== DHFR Dihydrofolate reductase, Gallus gallus ==

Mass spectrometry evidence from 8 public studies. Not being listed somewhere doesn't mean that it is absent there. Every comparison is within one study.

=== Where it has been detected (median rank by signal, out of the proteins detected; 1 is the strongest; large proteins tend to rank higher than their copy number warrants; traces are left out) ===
- liver	no. 470 of 3300 (2 studies, 350 to 580)
- chondrogenic micromass culture	no. 900 of 5900 (1 study)
- midbrain	no. 910 of 5800 (1 study)
- brain	no. 1700 of 6300 (1 study)
- DT40 cells	no. 1600 of 5100 (2 studies, 1100 to 2000)
- bursa of Fabricius (Gallus gallus with Reticuloendotheliosis virus)	no. 1800 of 5600 (1 study)

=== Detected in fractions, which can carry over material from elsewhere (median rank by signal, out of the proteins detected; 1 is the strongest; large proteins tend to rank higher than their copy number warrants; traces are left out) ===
- DT40 cells, chromatin	no. 930 of 4200 (1 study)

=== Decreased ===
- chondrogenic micromass cultures from chicken embryonic limb bud chondroprogenitor cells; day 15 vs day 1 of chondrogenic culture: 2.3-fold (n=3)
- chondrogenic micromass cultures from chicken embryonic limb bud chondroprogenitor cells; day 6 vs day 1 of chondrogenic culture: 1.5-fold (n=3)